== ZEAMMB73_Zm00001d014290, Leucine aminopeptidase 2 chloroplastic, Zea mays ==

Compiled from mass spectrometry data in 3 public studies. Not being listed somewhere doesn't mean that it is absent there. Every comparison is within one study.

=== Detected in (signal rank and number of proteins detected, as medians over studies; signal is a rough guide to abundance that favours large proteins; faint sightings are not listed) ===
callus [#750 of 1400 (1 study)]
root [#930 of 2200 (1 study)]

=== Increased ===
callus induced from immature embryo (one month) vs immature embryo, in callus induced in culture from immature zygotic embryos of maize Tuxpeño VS-535 vs immature zygotic embryos of maize Tuxpeño VS-535: quantified only in Callus from immature (n=3)
water stress vs well-watered, in leaves of drought-sensitive popcorn inbred line L61 (Zea mays var. everta): 3x (n=3)